Title: ttr-44, TransThyretin-Related family domain in Caenorhabditis elegans

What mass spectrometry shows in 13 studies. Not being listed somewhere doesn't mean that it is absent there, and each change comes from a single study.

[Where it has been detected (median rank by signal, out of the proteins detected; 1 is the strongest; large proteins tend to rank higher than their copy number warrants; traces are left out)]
* adult worm [rank 270 of 1900 (1 study)]
* dauer larva [rank 790 of 3100 (1 study)]
* L4 larva [rank 1000 of 1700 (1 study)]
* whole body [rank 1900 of 5100 (3 studies, 1200 to 2600)]
* whole animal [rank 1800 of 4300 (1 study)]
* young adult [rank 2000 of 4900 (1 study)]
* larva [rank 1900 of 3300 (1 study)]
* whole organism [rank 2400 of 4100 (4 studies, 960 to 3100)]

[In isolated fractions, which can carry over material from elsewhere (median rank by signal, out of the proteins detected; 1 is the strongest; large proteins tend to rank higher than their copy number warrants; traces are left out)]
* whole-animal lysate, soluble fraction [rank 1000 of 4000 (1 study)]

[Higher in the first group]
* single whole adult Caenorhabditis elegans worms | adult day 10 vs adult day 1 | 6.2x (n=10)
* single whole adult Caenorhabditis elegans worms | adult day 5 vs adult day 1 | 4.3x (n=11)
* whole adult C. elegans worms | daf-2(e1370) vs wild type, both at day 15 of adulthood | 7.8x (n=4)
* whole adult Caenorhabditis elegans worms fed E. coli HT115 | adult day 12 vs adult day 2, both control RNAi | 2.7x (n=5)

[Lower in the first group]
* single whole aged Caenorhabditis elegans worms | mobility class C vs mobility class A | 6.1x (n=10)
* single whole aged Caenorhabditis elegans worms | mobility class C vs mobility class B | 7.2x (n=10)
* whole daf-2(e1370) mutant Caenorhabditis elegans larvae | L3 larvae (exiting dauer) vs dauer larvae | 9.4x (n=3)